# Gallus gallus P-type Cu(+) transporter (F1NJ24)

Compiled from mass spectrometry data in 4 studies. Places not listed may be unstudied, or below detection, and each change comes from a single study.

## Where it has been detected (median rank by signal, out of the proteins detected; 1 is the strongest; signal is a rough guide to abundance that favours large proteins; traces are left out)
• DT40 cells	no. 3100 of 6100 (1 study)
• bursa of Fabricius (Gallus gallus with Reticuloendotheliosis virus)	no. 3100 of 5600 (1 study)

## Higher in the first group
• chondrogenic micromass cultures from chicken embryonic limb bud chondroprogenitor cells; day 15 vs day 1 of chondrogenic culture: 2-fold (n=3)
• chondrogenic micromass cultures from chicken embryonic limb bud chondroprogenitor cells; day 6 vs day 1 of chondrogenic culture: 1.6-fold (n=3)

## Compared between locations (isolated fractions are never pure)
• Gallus gallus embryo cells; migrasomes (collagen) vs cell body: 1.8-fold higher (n=3)